Cavia porcellus Uncharacterized protein (SCRN3)

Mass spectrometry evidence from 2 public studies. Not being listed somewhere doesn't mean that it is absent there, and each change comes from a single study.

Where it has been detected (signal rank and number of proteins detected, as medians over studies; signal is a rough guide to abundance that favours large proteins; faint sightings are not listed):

* retina	rank 1800 of 6600 (1 study)
* choroid	rank 2200 of 6700 (1 study)
* sclera	rank 2100 of 6100 (1 study)

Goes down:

* left ventricle free wall of guinea pig hearts | aortic constriction plus isoproterenol heart failure vs sham control | 1.5× (n=4)